**Mouse fetal liver lipids 5 h after maternal intratracheal LPS versus vehicle, negative-ion mode**

Pregnant mice at gestation day 17 were given lipopolysaccharide or vehicle by intratracheal instillation to provoke maternal lung inflammation. Livers from female fetuses were collected 5 h later. Their lipids were compared by reversed-phase LC-MS in negative-ion mode.

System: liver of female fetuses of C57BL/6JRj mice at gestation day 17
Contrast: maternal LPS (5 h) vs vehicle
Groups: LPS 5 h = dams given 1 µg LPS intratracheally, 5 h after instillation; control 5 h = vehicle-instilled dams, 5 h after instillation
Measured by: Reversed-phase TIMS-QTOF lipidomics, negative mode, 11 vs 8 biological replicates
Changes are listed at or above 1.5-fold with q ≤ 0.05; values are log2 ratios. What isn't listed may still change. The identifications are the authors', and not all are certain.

Of 419 compounds compared, 1 was higher and none lower in “LPS 5 h” than in “control 5 h”.

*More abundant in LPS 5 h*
PE 18:3_22:6  +0.7

Of the 426 lipids tested, one was called higher at this early point: PE 18:3_22:6, a phosphatidylethanolamine carrying a 22:6 polyunsaturated chain, which is 1.6-fold higher after maternal LPS.